Septin 4 (SEPTIN4), Sus scrofa

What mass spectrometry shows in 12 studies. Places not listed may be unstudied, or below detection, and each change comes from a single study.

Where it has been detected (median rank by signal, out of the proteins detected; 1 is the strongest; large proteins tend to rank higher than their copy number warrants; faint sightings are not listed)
cerebral cortex | #440 of 4600 (1 study)
caudate nucleus | #500 of 5100 (1 study)
sperm | #480 of 1700 (1 study)
sperm | #480 of 1500 (2 studies, 380 to 590)
lung lower lobe | #1200 of 3200 (1 study)
lung | #1500 of 4600 (1 study)
lung | #1400 of 4200 (2 studies, 1000 to 1800)
lung upper lobe | #1200 of 2900 (1 study)
endometrium | #2100 of 5100 (1 study)
pituitary gland | #2500 of 6400 (1 study)
liver | #2600 of 5600 (1 study)
pancreas | #2900 of 6900 (1 study)